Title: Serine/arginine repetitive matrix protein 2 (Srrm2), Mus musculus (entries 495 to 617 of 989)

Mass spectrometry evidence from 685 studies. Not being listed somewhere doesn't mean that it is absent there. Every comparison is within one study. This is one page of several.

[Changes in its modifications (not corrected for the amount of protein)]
- S1399 phosphorylation (Q8BTI8): mouse 3T3-L1 adipocytes differentiated in culture; chronic insulin vs untreated, both insulin-stimulated: 2x lower (n=4)
- S1399 phosphorylation (Q8BTI8): mouse 3T3-L1 adipocytes differentiated in culture; dexamethasone vs untreated, both unstimulated: 1.6x higher (n=4)
- S1399 phosphorylation (Q8BTI8): mouse Ba/F3 pro-B cells expressing JAK2; JAK2 V617F vs wild-type JAK2, both untreated: 1.7x lower (n=4)
- S1399 phosphorylation (Q8BTI8): ULK1/ULK2 double knockout mouse embryonic fibroblasts; HBSS starvation (1 h) vs fed DMEM, in ULK1-re-expressing cells: 2.3x lower (n=5)
- S1399 phosphorylation (Q8BTI8): mouse embryonic stem cells (E14TG2a) differentiated towards epiblast-like cells; 72 h of epiblast-like cell induction vs untreated: 2x lower (n=4)
- S1399 phosphorylation (Q8BTI8): Erk1-knockout, Erk2-null mouse embryonic stem cells expressing analogue-sensitive Erk2 Q103A and inducible cRAF-ErT2; 4OHT induction of cRAF-ErT2 (2 h) vs non-induced, both with DMSO: 1.4x lower (n=3)
- S1399 phosphorylation (Q8BTI8): mouse NIH3T3 cell clones stably expressing human Erk1; day 3 vs day 1 after plating, Erk1 R84H: 2.2x higher (n=3)
- S1400 phosphorylation (Q8BTI8): mouse 3T3-L1 adipocytes differentiated in culture; chronic insulin vs untreated, both insulin-stimulated: 2x lower (n=4)
- S1400 phosphorylation (Q8BTI8): mouse 3T3-L1 adipocytes differentiated in culture; dexamethasone vs untreated, both unstimulated: 1.6x higher (n=4)
- S1400 phosphorylation (Q8BTI8): mouse Ba/F3 pro-B cells expressing JAK2; JAK2 V617F vs wild-type JAK2, both untreated: 1.6x lower (n=4)
- S1400 phosphorylation (Q8BTI8): ULK1/ULK2 double knockout mouse embryonic fibroblasts; HBSS starvation (1 h) vs fed DMEM, in ULK1-re-expressing cells: 1.7x higher (n=5)
- S1400 phosphorylation (Q8BTI8): mouse embryonic stem cells (E14TG2a) differentiated towards epiblast-like cells; 72 h of epiblast-like cell induction vs untreated: 2.2x lower (n=4)
- S1400 phosphorylation (Q8BTI8): Erk1-knockout, Erk2-null mouse embryonic stem cells expressing analogue-sensitive Erk2 Q103A and inducible cRAF-ErT2; 4OHT induction of cRAF-ErT2 (2 h) vs non-induced, both with DMSO: 1.4x lower (n=3)
- S1400 phosphorylation (Q8BTI8): hippocampus of adult male C57BL/6N mice; pilocarpine-induced status epilepticus vs mock treatment, both 4 h after, diazepam given to both: 2.2x lower (n=4)
- S1400 phosphorylation (Q8BTI8): hippocampus of adult male C57BL/6N mice; pilocarpine-induced status epilepticus vs mock treatment, both 24 h after, diazepam given to both: 1.6x lower (n=4)
- S1400 phosphorylation (Q8BTI8): liver of mice; long-acting glucagon analogue vs vehicle, chow diet: 1.8x lower (n=4)
- S1411 phosphorylation (Q8BTI8): Erk1-knockout, Erk2-null mouse embryonic stem cells expressing analogue-sensitive Erk2 Q103A and inducible cRAF-ErT2; 4OHT induction of cRAF-ErT2 (2 h) vs non-induced, both with DMSO: 1.5x lower (n=3)
- S1414+S1418+S1419 phosphorylation (Q8BTI8): cortex of 4-6 week-old mice; TrkC D240A;D242A knock-in vs wild type: 1.7x lower (n=4)
- S1416 phosphorylation (Q8BTI8): mouse Ba/F3 pro-B cells expressing JAK2 V617F; MEK inhibitor vs DMSO: 3.3x higher (n=4)
- S1418 phosphorylation (Q8BTI8): mouse Ba/F3 pro-B cells expressing JAK2; JAK2 V617F vs wild-type JAK2, both untreated: quantified only in V617F untreated (n=4)
- S1418 phosphorylation (Q8BTI8): mouse Ba/F3 pro-B cells expressing JAK2; EPO vs untreated, wild-type JAK2: quantified only in WT EPO (n=4)
- S1418 phosphorylation (Q8BTI8): mouse NIH3T3 cell clones stably expressing human Erk1; day 3 vs day 1 after plating, Erk1 R84H: 8.9x higher (n=3)
- S1434 phosphorylation (Q8BTI8): Erk1-knockout, Erk2-null mouse embryonic stem cells expressing analogue-sensitive Erk2 Q103A and inducible cRAF-ErT2; 4OHT induction of cRAF-ErT2 (2 h) vs non-induced, both with DMSO: 1.6x lower (n=3)
- S1438 phosphorylation (Q8BTI8): mouse 3T3-L1 adipocytes differentiated in culture; TNF vs untreated, both insulin-stimulated: 1.6x lower (n=4)
- S1438 phosphorylation (Q8BTI8): mouse NIH3T3 cell clones stably expressing human Erk1; day 3 vs day 1 after plating, Erk1 R84H: 3x higher (n=3)
- S1453 phosphorylation (Q8BTI8): mouse 3T3-L1 adipocytes differentiated in culture; dexamethasone vs untreated, both insulin-stimulated: 24x lower (n=4)
- S1453 phosphorylation (Q8BTI8): mouse 3T3-L1 adipocytes differentiated in culture; antimycin A vs untreated, both insulin-stimulated: 2.3x higher (n=4)
- S1453 phosphorylation (Q8BTI8): mouse Ba/F3 pro-B cells expressing JAK2; JAK2 V617F vs wild-type JAK2, both untreated: 4x lower (n=4)
- S1453 phosphorylation (Q8BTI8): mouse Ba/F3 pro-B cells expressing JAK2; EPO vs untreated, wild-type JAK2: 2.7x lower (n=4)
- S1453 phosphorylation (Q8BTI8): mouse Ba/F3 pro-B cells expressing JAK2 V617F; Ybx1 shRNA knockdown vs non-targeting shRNA: 1.8x higher (n=4)
- S1453 phosphorylation (Q8BTI8): mouse NIH3T3 cell clones stably expressing human Erk1; day 3 vs day 1 after plating, wild-type Erk1: 2.4x higher (n=3)
- S1453 phosphorylation (Q8BTI8): mouse NIH3T3 cell clones stably expressing human Erk1; BVD-523 vs no inhibitor, Erk1 R84S, day 3: 3x higher (n=3)
- S1455 phosphorylation (Q8BTI8): mouse 3T3-L1 adipocytes differentiated in culture; dexamethasone vs untreated, both insulin-stimulated: 24x lower (n=4)
- S1455 phosphorylation (Q8BTI8): mouse 3T3-L1 adipocytes differentiated in culture; antimycin A vs untreated, both insulin-stimulated: 2.5x higher (n=4)
- S1455 phosphorylation (Q8BTI8): mouse Ba/F3 pro-B cells expressing JAK2; JAK2 V617F vs wild-type JAK2, both untreated: 4.1x lower (n=4)
- S1455 phosphorylation (Q8BTI8): mouse Ba/F3 pro-B cells expressing JAK2; EPO vs untreated, wild-type JAK2: 2.4x lower (n=4)
- S1455 phosphorylation (Q8BTI8): mouse Ba/F3 pro-B cells expressing JAK2 V617F; Ybx1 shRNA knockdown vs non-targeting shRNA: 1.7x higher (n=4)
- S1455 phosphorylation (Q8BTI8): hippocampus of adult male C57BL/6N mice; pilocarpine-induced status epilepticus vs mock treatment, both 4 h after, diazepam given to both: 1.3x lower (n=4)
- S1457 phosphorylation (Q8BTI8): mouse Ba/F3 pro-B cells expressing JAK2; JAK2 V617F vs wild-type JAK2, both untreated: 6.7x lower (n=4)
- S1457 phosphorylation (Q8BTI8): hippocampus of adult male C57BL/6N mice; pilocarpine-induced status epilepticus vs mock treatment, both 24 h after, diazepam given to both: 3.1x higher (n=4)
- S1457 phosphorylation (Q8BTI8): mouse NIH3T3 cell clones stably expressing human Erk1; BVD-523 vs no inhibitor, Erk1 R84S, day 3: 12x higher (n=3)
- S1458 phosphorylation (Q8BTI8): mouse 3T3-L1 adipocytes differentiated in culture; dexamethasone vs untreated, both insulin-stimulated: 25x lower (n=4)
- S1458 phosphorylation (Q8BTI8): mouse Ba/F3 pro-B cells expressing JAK2 V617F; Ybx1 shRNA knockdown vs non-targeting shRNA: 1.6x higher (n=4)
- S1458 phosphorylation (Q8BTI8): hippocampus of adult male C57BL/6N mice; pilocarpine-induced status epilepticus vs mock treatment, both 24 h after, diazepam given to both: 5.8x higher (n=4)
- S1458 phosphorylation (Q8BTI8): mouse NIH3T3 cell clones stably expressing human Erk1; BVD-523 vs no inhibitor, wild-type Erk1, day 3: 6.5x higher (n=3)
- S1473 phosphorylation (Q8BTI8): mouse Ba/F3 pro-B cells expressing JAK2; JAK2 V617F vs wild-type JAK2, both untreated: quantified only in WT untreated (n=4)
- S1473 phosphorylation (Q8BTI8): hippocampus of adult male C57BL/6N mice; pilocarpine-induced status epilepticus vs mock treatment, both 24 h after, diazepam given to both: 1.7x higher (n=4)
- S1475 phosphorylation (Q8BTI8): mouse 3T3-L1 adipocytes differentiated in culture; chronic insulin vs untreated, both insulin-stimulated: 7.2x lower (n=4)
- S1475 phosphorylation (Q8BTI8): mouse Ba/F3 pro-B cells expressing JAK2; JAK2 V617F vs wild-type JAK2, both untreated: 3.4x lower (n=4)
- S1475 phosphorylation (Q8BTI8): ULK1/ULK2 double knockout mouse embryonic fibroblasts; HBSS starvation (1 h) vs fed DMEM, in ULK1-re-expressing cells: 2.4x lower (n=5)
- S1475 and/or S1477 phosphorylation (Q8BTI8): quiescent primary lung fibroblasts from mice, grown to confluence in culture; 32 °C vs 37 °C, both in 350 mOsm/l medium: 2.3x higher (n=2)
- S1488 phosphorylation (Q8BTI8): cortex of 4-6 week-old mice; TrkC D240A;D242A knock-in vs wild type: 1.4x higher (n=4)
- S1495 phosphorylation (Q8BTI8): ULK1/ULK2 double knockout mouse embryonic fibroblasts; HBSS starvation (1 h) vs fed DMEM, in ULK1-re-expressing cells: 1.6x lower (n=5)
- S1495 phosphorylation (Q8BTI8): hippocampus of adult male C57BL/6N mice; pilocarpine-induced status epilepticus vs mock treatment, both 4 h after, diazepam given to both: 1.4x higher (n=4)
- S1495 phosphorylation (Q8BTI8): mouse NIH3T3 cell clones stably expressing human Erk1; day 3 vs day 1 after plating, Erk1 R84H: 4x higher (n=3)
- S1497 phosphorylation (Q8BTI8): mouse 3T3-L1 adipocytes differentiated in culture; chronic insulin vs untreated, both insulin-stimulated: 1.8x lower (n=4)
- S1497 phosphorylation (Q8BTI8): liver of mice; long-acting glucagon analogue vs vehicle, chow diet: 1.8x higher (n=4)
- S1497 phosphorylation (Q8BTI8): quiescent primary lung fibroblasts from mice, grown to confluence in culture; 32 °C vs 37 °C, both in 350 mOsm/l medium: 1.3x lower (n=2)
- S1508 phosphorylation (Q8BTI8): hippocampus of adult male C57BL/6N mice; pilocarpine-induced status epilepticus vs mock treatment, both 4 h after, diazepam given to both: 1.9x lower (n=4)
- S1508 phosphorylation (Q8BTI8): mouse NIH3T3 cell clones stably expressing human Erk1; day 3 vs day 1 after plating, Erk1 R84H: 3.2x higher (n=3)
- S1515 phosphorylation (Q8BTI8): hippocampus of adult male C57BL/6N mice; pilocarpine-induced status epilepticus vs mock treatment, both 4 h after, diazepam given to both: 1.3x higher (n=4)
- S1517 phosphorylation (Q8BTI8): mouse embryonic stem cells (E14TG2a) differentiated towards epiblast-like cells; 72 h of epiblast-like cell induction vs untreated: 5.8x higher (n=4)
- S1517 phosphorylation (Q8BTI8): mouse NIH3T3 cell clones stably expressing human Erk1; day 3 vs day 1 after plating, Erk1 R84H: 2.3x higher (n=3)
- S1518 phosphorylation (Q8BTI8): mouse Ba/F3 pro-B cells expressing JAK2; JAK2 V617F vs wild-type JAK2, both untreated: quantified only in V617F untreated (n=4)
- S1518 phosphorylation (Q8BTI8): mouse Ba/F3 pro-B cells expressing JAK2; EPO vs untreated, wild-type JAK2: quantified only in WT EPO (n=4)
- S1533 phosphorylation (Q8BTI8): mouse Ba/F3 cells expressing FLT3-ITD with the insertion in the tyrosine kinase domain; quizartinib (1.5 h) vs untreated: 2.5x higher (n=4)
- S1535 phosphorylation (Q8BTI8): mouse 3T3-L1 adipocytes differentiated in culture; insulin (100 nM, 10 min) vs no insulin, in dexamethasone-treated cells: 1.5x lower (n=4)
- S1535 phosphorylation (Q8BTI8): mouse Ba/F3 pro-B cells expressing JAK2; ruxolitinib and EPO vs EPO alone, wild-type JAK2: 1.9x higher (n=4)
- S1535 phosphorylation (Q8BTI8): ULK1/ULK2 double knockout mouse embryonic fibroblasts; HBSS starvation (1 h) vs fed DMEM, in ULK1-re-expressing cells: 1.9x lower (n=5)
- S1535 phosphorylation (Q8BTI8): mouse embryonic stem cells (E14TG2a) differentiated towards epiblast-like cells; 6 h of epiblast-like cell induction vs untreated: 3.2x higher (n=4)
- S1535 phosphorylation (Q8BTI8): mouse embryonic stem cells (E14TG2a) differentiated towards epiblast-like cells; 24 h of epiblast-like cell induction vs untreated: 4.1x higher (n=4)
- S1535 phosphorylation (Q8BTI8): mouse NIH3T3 cell clones stably expressing human Erk1; day 3 vs day 1 after plating, Erk1 R84H: 2.1x higher (n=3)
- S1537 phosphorylation (Q8BTI8): mouse NIH3T3 cell clones stably expressing human Erk1; day 3 vs day 1 after plating, wild-type Erk1: 3.1x higher (n=3)
- S1537 phosphorylation (Q8BTI8): mouse NIH3T3 cell clones stably expressing human Erk1; day 3 vs day 1 after plating, Erk1 R84H: 8.3x higher (n=3)
- S1537 phosphorylation (Q8BTI8): mouse NIH3T3 cell clones stably expressing human Erk1; BVD-523 vs no inhibitor, Erk1 R84S, day 3: 2.6x higher (n=3)
- S1538 phosphorylation (Q8BTI8): mouse Ba/F3 pro-B cells expressing JAK2; JAK2 V617F vs wild-type JAK2, both untreated: 2.5x lower (n=4)
- S1538 phosphorylation (Q8BTI8): mouse Ba/F3 pro-B cells expressing JAK2; EPO vs untreated, wild-type JAK2: 2x lower (n=4)
- S1538 phosphorylation (Q8BTI8): mouse embryonic stem cells (E14TG2a) differentiated towards epiblast-like cells; 72 h of epiblast-like cell induction vs untreated: 3.2x higher (n=4)
- S1543 phosphorylation (Q8BTI8): Erk1-knockout, Erk2-null mouse embryonic stem cells expressing analogue-sensitive Erk2 Q103A and inducible cRAF-ErT2; 4OHT induction of cRAF-ErT2 (2 h) vs non-induced, both with DMSO: 3.8x lower (n=3)
- S1548+S1552 phosphorylation (Q8BTI8): cortex of 4-6 week-old mice; TrkC D240A;D242A knock-in vs wild type: 1.4x lower (n=4)
- S1556 phosphorylation (Q8BTI8): mouse Ba/F3 pro-B cells expressing JAK2; JAK2 V617F vs wild-type JAK2, both untreated: 2.8x lower (n=4)
- S1556 phosphorylation (Q8BTI8): mouse NIH3T3 cell clones stably expressing human Erk1; day 3 vs day 1 after plating, Erk1 R84H: 8.8x higher (n=3)
- S1557 phosphorylation (Q8BTI8): mouse Ba/F3 pro-B cells expressing JAK2; JAK2 V617F vs wild-type JAK2, both untreated: 2.2x lower (n=4)
- S1557 phosphorylation (Q8BTI8): mouse NIH3T3 cell clones stably expressing human Erk1; day 3 vs day 1 after plating, Erk1 R84H: 3.5x higher (n=3)
- S1576 phosphorylation (Q8BTI8): mouse Ba/F3 pro-B cells expressing JAK2; JAK2 V617F vs wild-type JAK2, both untreated: 9x higher (n=4)
- S1576 phosphorylation (Q8BTI8): mouse embryonic stem cells (E14TG2a) differentiated towards epiblast-like cells; 72 h of epiblast-like cell induction vs untreated: 3.5x higher (n=4)
- S1576 phosphorylation (Q8BTI8): hippocampus of adult male C57BL/6N mice; pilocarpine-induced status epilepticus vs mock treatment, both 24 h after, diazepam given to both: 1.4x higher (n=4)
- S1577 phosphorylation (Q8BTI8): mouse Ba/F3 pro-B cells expressing JAK2; JAK2 V617F vs wild-type JAK2, both untreated: 6.7x higher (n=4)
- S1577 phosphorylation (Q8BTI8): mouse Ba/F3 cells expressing FLT3-ITD with the insertion in the tyrosine kinase domain; quizartinib (24 h) vs untreated: 6.4x higher (n=4)
- S1577 phosphorylation (Q8BTI8): mouse embryonic stem cells (E14TG2a) differentiated towards epiblast-like cells; 72 h of epiblast-like cell induction vs untreated: 6.4x higher (n=4)
- S1577 phosphorylation (Q8BTI8): hippocampus of adult male C57BL/6N mice; pilocarpine-induced status epilepticus vs mock treatment, both 24 h after, diazepam given to both: 2x higher (n=4)
- S1592 phosphorylation (Q8BTI8): cortex of 4-6 week-old mice; TrkC D240A;D242A knock-in vs wild type: 1.5x lower (n=4)
- S1592 phosphorylation (Q8BTI8): quiescent primary lung fibroblasts from mice, grown to confluence in culture; 32 °C vs 37 °C, both in 350 mOsm/l medium: 1.8x lower (n=2)
- S1596 phosphorylation (Q8BTI8): cortex of 4-6 week-old mice; TrkC D240A;D242A knock-in vs wild type: 1.8x lower (n=4)
- S1604 phosphorylation (Q8BTI8): ULK1/ULK2 double knockout mouse embryonic fibroblasts; HBSS starvation (1 h) vs fed DMEM, in ULK1-re-expressing cells: 2x lower (n=5)
- S1610 phosphorylation (Q8BTI8): mouse Ba/F3 pro-B cells expressing JAK2 V617F; MEK inhibitor vs DMSO: 3x higher (n=4)
- S1611 phosphorylation (Q8BTI8): mouse NIH3T3 cell clones stably expressing human Erk1; BVD-523 vs no inhibitor, Erk1 R84S, day 3: 7.5x higher (n=3)
- S1614 phosphorylation (Q8BTI8): mouse NIH3T3 cell clones stably expressing human Erk1; day 3 vs day 1 after plating, wild-type Erk1: 3.3x higher (n=3)
- S1614 phosphorylation (Q8BTI8): mouse NIH3T3 cell clones stably expressing human Erk1; day 3 vs day 1 after plating, Erk1 R84S: 3.8x higher (n=3)
- S1628 phosphorylation (Q8BTI8): mouse 3T3-L1 adipocytes differentiated in culture; chronic insulin vs untreated, both insulin-stimulated: 1.6x lower (n=4)
- S1628 phosphorylation (Q8BTI8): mouse 3T3-L1 adipocytes differentiated in culture; TNF vs untreated, both insulin-stimulated: 1.6x lower (n=4)
- S1628 phosphorylation (Q8BTI8): quiescent primary lung fibroblasts from mice, grown to confluence in culture; 32 °C vs 37 °C, both in 350 mOsm/l medium: 2.9x lower (n=2)
- S1630 phosphorylation (Q8BTI8): mouse 3T3-L1 adipocytes differentiated in culture; chronic insulin vs untreated, both insulin-stimulated: 1.6x lower (n=4)
- S1630 phosphorylation (Q8BTI8): mouse 3T3-L1 adipocytes differentiated in culture; dexamethasone vs untreated, both insulin-stimulated: 1.6x higher (n=4)
- S1630 phosphorylation (Q8BTI8): mouse 3T3-L1 adipocytes differentiated in culture; dexamethasone vs untreated, both unstimulated: 2.1x higher (n=4)
- S1630 phosphorylation (Q8BTI8): mouse embryonic stem cells (E14TG2a) differentiated towards epiblast-like cells; 6 h of epiblast-like cell induction vs untreated: 15x lower (n=4)
- S1630 phosphorylation (Q8BTI8): liver of mice undergoing partial hepatectomy; 48 h after partial hepatectomy vs before (0 h): 22x higher (n=2)
- S1630 phosphorylation (Q8BTI8): mouse NIH3T3 cell clones stably expressing human Erk1; BVD-523 vs no inhibitor, wild-type Erk1, day 3: 32x lower (n=3)
- S1631 phosphorylation (Q8BTI8): mouse 3T3-L1 adipocytes differentiated in culture; chronic insulin vs untreated, both insulin-stimulated: 1.6x lower (n=4)
- S1631 phosphorylation (Q8BTI8): mouse 3T3-L1 adipocytes differentiated in culture; TNF vs untreated, both insulin-stimulated: 1.6x lower (n=4)
- S1646 phosphorylation (Q8BTI8): hippocampus of adult male C57BL/6N mice; pilocarpine-induced status epilepticus vs mock treatment, both 4 h after, diazepam given to both: 1.6x higher (n=4)
- S1647 phosphorylation (Q8BTI8): mouse 3T3-L1 adipocytes differentiated in culture; chronic insulin vs untreated, both insulin-stimulated: 2.6x lower (n=4)
- S1647 phosphorylation (Q8BTI8): mouse 3T3-L1 adipocytes differentiated in culture; TNF vs untreated, both insulin-stimulated: 2.4x lower (n=4)
- S1647 phosphorylation (Q8BTI8): mouse 3T3-L1 adipocytes differentiated in culture; dexamethasone vs untreated, both unstimulated: 1.7x higher (n=4)
- S1647 phosphorylation (Q8BTI8): mouse Ba/F3 pro-B cells expressing JAK2; JAK2 V617F vs wild-type JAK2, both untreated: 25x lower (n=4)
- S1647 phosphorylation (Q8BTI8): mouse Ba/F3 pro-B cells expressing JAK2; EPO vs untreated, wild-type JAK2: 4.1x lower (n=4)
- S1649 phosphorylation (Q8BTI8): mouse 3T3-L1 adipocytes differentiated in culture; chronic insulin vs untreated, both insulin-stimulated: 1.7x lower (n=4)
- S1649 phosphorylation (Q8BTI8): mouse 3T3-L1 adipocytes differentiated in culture; dexamethasone vs untreated, both unstimulated: 2x higher (n=4)
- S1649 phosphorylation (Q8BTI8): ULK1/ULK2 double knockout mouse embryonic fibroblasts; HBSS starvation (1 h) vs fed DMEM, in ULK1-re-expressing cells: 1.6x higher (n=5)
- S1649 phosphorylation (Q8BTI8): hippocampus of adult male C57BL/6N mice; pilocarpine-induced status epilepticus vs mock treatment, both 4 h after, diazepam given to both: 1.9x lower (n=4)
- S1649 phosphorylation (Q8BTI8): quiescent primary lung fibroblasts from mice, grown to confluence in culture; 32 °C vs 37 °C, both in 350 mOsm/l medium: 1.6x lower (n=2)
- S1650 phosphorylation (Q8BTI8): mouse 3T3-L1 adipocytes differentiated in culture; insulin (100 nM, 10 min) vs no insulin, in MPQ-treated cells: 1.7x higher (n=4)
- S1650 phosphorylation (Q8BTI8): mouse 3T3-L1 adipocytes differentiated in culture; insulin (100 nM, 10 min) vs no insulin, in antimycin A-treated cells: 1.5x higher (n=4)